# TG 18:1_20:4_20:5

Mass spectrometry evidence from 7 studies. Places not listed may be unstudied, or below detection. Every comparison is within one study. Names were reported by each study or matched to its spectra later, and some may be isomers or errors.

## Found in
• blood plasma (Homo sapiens)  2 studies
• whole organism (Caenorhabditis elegans)  1 study
• skeletal muscle (Danio rerio)  1 study
• dorsolateral prefrontal cortex (Homo sapiens)  1 study
• blood serum (Mus musculus)  1 study

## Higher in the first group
• day 12 vs day 2 of adulthood, control RNAi, in whole Caenorhabditis elegans worms fed RNAi bacteria: 7.4-fold (n=5)

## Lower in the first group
• pansteatitis vs healthy, in males, in adipose tissue of wild-caught male Mozambique tilapia from Loskop Dam: 3-fold (n=9)